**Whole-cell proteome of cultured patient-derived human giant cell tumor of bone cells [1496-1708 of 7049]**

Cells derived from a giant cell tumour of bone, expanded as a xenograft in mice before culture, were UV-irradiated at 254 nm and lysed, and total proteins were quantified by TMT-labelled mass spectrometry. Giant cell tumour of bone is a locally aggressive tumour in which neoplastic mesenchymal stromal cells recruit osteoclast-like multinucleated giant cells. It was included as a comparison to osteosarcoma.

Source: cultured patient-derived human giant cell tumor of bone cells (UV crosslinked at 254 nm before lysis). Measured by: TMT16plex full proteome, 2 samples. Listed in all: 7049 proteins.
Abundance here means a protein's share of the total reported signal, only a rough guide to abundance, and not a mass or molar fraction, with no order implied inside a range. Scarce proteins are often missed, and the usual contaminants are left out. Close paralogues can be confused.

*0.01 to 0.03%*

| gene | name |
| --- | --- |
| ABCC1 | Multidrug resistance-associated protein 1 |
| ACBD3 | Golgi resident protein GCP60 |
| AKAP13 | A-kinase anchor protein 13 |
| ALDH6A1 | Methylmalonate-semialdehyde/malonate-semialdehyde dehydrogenase [acylating], mitochondrial |
| ARFGAP3 | ADP-ribosylation factor GTPase-activating protein 3 |
| ARFGEF1 | Brefeldin A-inhibited guanine nucleotide-exchange protein 1 |
| ARFIP1 | Arfaptin-1 |
| ARHGEF18 | Rho guanine nucleotide exchange factor 18 |
| ATP6V1H | V-type proton ATPase subunit H |
| CAPG | Macrophage-capping protein |
| CCDC47 | PAT complex subunit CCDC47 |
| CCDC6 | Coiled-coil domain-containing protein 6 |
| CCZ1B | Vacuolar fusion protein CCZ1 homolog B |
| CDC42BPA | Serine/threonine-protein kinase MRCK alpha |
| CDK2 | Cyclin-dependent kinase 2 |
| CHMP5 | Charged multivesicular body protein 5 |
| CNN3 | Calponin-3 |
| CNOT3 | CCR4-NOT transcription complex subunit 3 |
| COG4 | Conserved oligomeric Golgi complex subunit 4 |
| COMT | Catechol O-methyltransferase |
| CPT2 | Carnitine O-palmitoyltransferase 2, mitochondrial |
| CSK | Tyrosine-protein kinase CSK |
| CSNK1A1 | Casein kinase I isoform alpha |
| CSNK2A2 | Casein kinase II subunit alpha' |
| CTBP1 | C-terminal-binding protein 1 |
| CUL4A | Cullin-4A |
| CYB5R3 | NADH-cytochrome b5 reductase 3 |
| DCBLD2 | Discoidin, CUB and LCCL domain-containing protein 2 |
| DCTN3 | Dynactin subunit 3 |
| DHX29 | ATP-dependent RNA helicase DHX29 |
| DHX57 | Putative ATP-dependent RNA helicase DHX57 |
| DIMT1 | Dimethyladenosine transferase |
| DNAJB6 | DnaJ homolog subfamily B member 6 |
| DNAJC2 | DnaJ homolog subfamily C member 2 |
| DNM1 | Dynamin-1 |
| DOCK9 | Dedicator of cytokinesis protein 9 |
| DPF2 | Zinc finger protein ubi-d4 |
| DPM1 | Dolichol-phosphate mannosyltransferase subunit 1 |
| DSG2 | Desmoglein-2 |
| EIF3F | Eukaryotic translation initiation factor 3 subunit F |
| ELP1 | Elongator complex protein 1 |
| ELP3 | Elongator complex protein 3 |
| EPHB2 | Ephrin type-B receptor 2 |
| ERCC6L | DNA excision repair protein ERCC-6-like |
| ERP44 | Endoplasmic reticulum resident protein 44 |
| ESYT2 | Extended synaptotagmin-2 |
| EWSR1 | RNA-binding protein EWS |
| EXOC4 | Exocyst complex component 4 |
| EXOC5 | Exocyst complex component 5 |
| FNDC3B | Fibronectin type III domain-containing protein 3B |
| G3BP2 | Ras GTPase-activating protein-binding protein 2 |
| GATAD2A | Transcriptional repressor p66-alpha |
| GFUS | GDP-L-fucose synthase |
| GLOD4 | Glyoxalase domain-containing protein 4 |
| GOLIM4 | Golgi integral membrane protein 4 |
| HERC2 | E3 ubiquitin-protein ligase HERC2 |
| HIBCH | 3-hydroxyisobutyryl-CoA hydrolase, mitochondrial |
| HK2 | Hexokinase-2 |
| HMGA1 | High mobility group protein HMG-I/HMG-Y |
| HNRNPA0 | Heterogeneous nuclear ribonucleoprotein A0 |
| HNRNPAB | Heterogeneous nuclear ribonucleoprotein A/B |
| HPRT1 | Hypoxanthine-guanine phosphoribosyltransferase |
| IMPA1 | Inositol monophosphatase 1 |
| IMPDH1 | Inosine-5'-monophosphate dehydrogenase |
| INPPL1 | Phosphatidylinositol 3,4,5-trisphosphate 5-phosphatase 2 |
| INTS3 | Integrator complex subunit 3 |
| ISY1 | Pre-mRNA-splicing factor ISY1 homolog |
| KANK2 | KN motif and ankyrin repeat domain-containing protein 2 |
| KDM3B | Lysine-specific demethylase 3B |
| KIAA1217 | Sickle tail protein homolog |
| LARP4 | La-related protein 4 |
| LARS2 | Leucine--tRNA ligase, mitochondrial |
| LGALS1 | Galectin-1 |
| LIMD1 | LIM domain-containing protein 1 |
| LNPEP | Leucyl-cystinyl aminopeptidase |
| LSM6 | U6 snRNA-associated Sm-like protein LSm6 |
| LSS | Lanosterol synthase |
| LZTFL1 | Leucine zipper transcription factor-like protein 1 |
| MAP2K3 | Dual specificity mitogen-activated protein kinase kinase 3 |
| MCMBP | Mini-chromosome maintenance complex-binding protein |
| ME2 | NAD-dependent malic enzyme, mitochondrial |
| METAP2 | Methionine aminopeptidase 2 |
| MLKL | Mixed lineage kinase domain-like protein |
| MOB1B | MOB kinase activator 1B |
| MON2 | Protein MON2 homolog |
| MRPL1 | Large ribosomal subunit protein uL1m |
| MRPL24 | Large ribosomal subunit protein uL24m |
| MRPS18A | 28S ribosomal protein S18a, mitochondrial |
| MTOR | Serine/threonine-protein kinase mTOR |
| MYG1 | MYG1 exonuclease |
| NCBP1 | Nuclear cap-binding protein subunit 1 |
| NDUFA4 | Cytochrome c oxidase subunit NDUFA4 |
| NDUFB9 | NADH dehydrogenase [ubiquinone] 1 beta subcomplex subunit 9 |
| NEDD1 | Protein NEDD1 |
| NELFE | Negative elongation factor E |
| NES | Nestin |
| NEXN | Nexilin |
| NFKB1 | Nuclear factor NF-kappa-B p105 subunit |
| NIF3L1 | NIF3-like protein 1 |
| NIP7 | 60S ribosome subunit biogenesis protein NIP7 homolog |
| NIT2 | Omega-amidase NIT2 |
| NLE1 | Notchless protein homolog 1 |
| NMI | N-myc-interactor |
| NOB1 | RNA-binding protein NOB1 |
| NOP14 | Nucleolar protein 14 |
| NOP9 | Nucleolar protein 9 |
| NQO1 | NAD(P)H dehydrogenase [quinone] 1 |
| NSDHL | Sterol-4-alpha-carboxylate 3-dehydrogenase, decarboxylating |
| NTM | Neurotrimin |
| NUCB2 | Nucleobindin-2 |
| OS9 | Protein OS-9 |
| OTUB1 | Ubiquitin thioesterase OTUB1 |
| OTUD4 | OTU domain-containing protein 4 |
| P3H1 | Prolyl 3-hydroxylase 1 |
| PACSIN2 | Protein kinase C and casein kinase substrate in neurons protein 2 |
| PAF1 | RNA polymerase II-associated factor 1 homolog |
| PAK4 | Serine/threonine-protein kinase PAK 4 |
| PALS2 | Protein PALS2 |
| PARD3 | Partitioning defective 3 homolog |
| PARN | Poly(A)-specific ribonuclease PARN |
| PCDHA11 | Protocadherin alpha-11 |
| PDCD4 | Programmed cell death protein 4 |
| PDLIM1 | PDZ and LIM domain protein 1 |
| PDPR | Pyruvate dehydrogenase phosphatase regulatory subunit, mitochondrial |
| PELP1 | Proline-, glutamic acid- and leucine-rich protein 1 |
| PFDN2 | Prefoldin subunit 2 |
| PIK3C3 | Phosphatidylinositol 3-kinase catalytic subunit type 3 |
| PIP4K2A | Phosphatidylinositol 5-phosphate 4-kinase type-2 alpha |
| PITPNA | Phosphatidylinositol transfer protein alpha isoform |
| PLBD2 | Putative phospholipase B-like 2 |
| PML | Protein PML |
| POGLUT1 | Protein O-glucosyltransferase 1 |
| POGZ | Pogo transposable element with ZNF domain |
| PPAN-P2RY11 | Protein PPAN-P2RY11 |
| PPIF | Peptidyl-prolyl cis-trans isomerase F, mitochondrial |
| PPIH | Peptidyl-prolyl cis-trans isomerase |
| PPP1R10 | Serine/threonine-protein phosphatase 1 regulatory subunit 10 |
| PPP1R18 | Phostensin |
| PPP2R5D | Serine/threonine-protein phosphatase 2A 56 kDa regulatory subunit delta isoform |
| PRRC2A | Protein PRRC2A |
| PSMB5 | Proteasome subunit beta type-5 |
| PSME3 | Proteasome activator complex subunit 3 |
| PSMF1 | Proteasome inhibitor PI31 subunit |
| PYCR1 | Pyrroline-5-carboxylate reductase 1, mitochondrial |
| QNG1 | Queuosine 5'-phosphate N-glycosylase/hydrolase |
| RAB13 | Ras-related protein Rab-13 |
| RAB18 | Ras-related protein Rab-18 |
| RAB1A | Ras-related protein Rab-1A |
| RAB1B | Ras-related protein Rab-1B |
| RACGAP1 | Rac GTPase-activating protein 1 |
| RAE1 | mRNA export factor RAE1 |
| RASA3 | Ras GTPase-activating protein 3 |
| RBBP5 | Retinoblastoma-binding protein 5 |
| RBM10 | RNA-binding protein 10 |
| RBM25 | RNA-binding protein 25 |
| RBM6 | RNA-binding protein 6 |
| RBM8A | RNA-binding protein 8A |
| RFC3 | Replication factor C subunit 3 |
| RNF214 | RING finger protein 214 |
| RPA2 | Replication protein A 32 kDa subunit |
| RPL22 | Large ribosomal subunit protein eL22 |
| RPL27A | Large ribosomal subunit protein uL15 |
| RPS15 | 40S ribosomal protein S15 |
| RPS23 | Small ribosomal subunit protein uS12 |
| RRM2 | Ribonucleoside-diphosphate reductase subunit M2 |
| RTRAF | RNA transcription, translation and transport factor protein |
| SAMM50 | Sorting and assembly machinery component 50 homolog |
| SBDS | Ribosome maturation protein SBDS |
| SBNO1 | Protein strawberry notch homolog 1 |
| SCYL1 | N-terminal kinase-like protein |
| SEC24D | Protein transport protein Sec24D |
| SEH1L | Nucleoporin SEH1 |
| SERPINB8 | Serpin B8 |
| SGPL1 | Sphingosine-1-phosphate lyase 1 |
| SH3GLB1 | Endophilin-B1 |
| SH3PXD2B | SH3 and PX domain-containing protein 2B |
| SHC1 | SHC-transforming protein 1 |
| SLC25A1 | Tricarboxylate transport protein, mitochondrial |
| SLC25A5 | ADP/ATP translocase 2 |
| SMG1 | Serine/threonine-protein kinase SMG1 |
| SNX5 | Sorting nexin-5 |
| SPR | Sepiapterin reductase |
| SRP9 | Signal recognition particle 9 kDa protein |
| SRSF5 | Serine/arginine-rich splicing factor 5 |
| SRSF9 | Serine/arginine-rich splicing factor 9 |
| SSFA2 | Sperm-specific antigen 2 |
| STAT6 | Signal transducer and activator of transcription 6 |
| STT3A | Dolichyl-diphosphooligosaccharide--protein glycosyltransferase subunit STT3A |
| TATDN1 | Putative deoxyribonuclease TATDN1 |
| TBCD | Tubulin-specific chaperone D |
| THADA | tRNA (32-2'-O)-methyltransferase regulator THADA |
| THOC5 | THO complex subunit 5 |
| TM9SF3 | Transmembrane 9 superfamily member |
| TMEM109 | Voltage-gated monoatomic cation channel TMEM109 |
| TMF1 | TATA element modulatory factor |
| TOMM34 | Mitochondrial import receptor subunit TOM34 |
| TPX2 | Targeting protein for Xklp2 |
| TST | Thiosulfate sulfurtransferase |
| TUBB | Tubulin beta chain |
| TWF1 | Twinfilin-1 |
| UFD1L | Ubiquitin fusion degradation protein 1 homolog |
| USP39 | U4/U6.U5 tri-snRNP-associated protein 2 |
| USP9X | Ubiquitin carboxyl-terminal hydrolase 9X |
| VIRMA | Protein virilizer homolog |
| WDR5 | WD repeat-containing protein 5 |
| WDR70 | WD repeat-containing protein 70 |
| WDR75 | WD repeat-containing protein 75 |
| WIZ | Protein Wiz |
| WRNIP1 | ATPase WRNIP1 |
| XRN1 | 5'-3' exoribonuclease 1 |
| YARS2 | Tyrosine--tRNA ligase, mitochondrial |
| YES1 | Tyrosine-protein kinase |
| ZMPSTE24 | CAAX prenyl protease 1 homolog |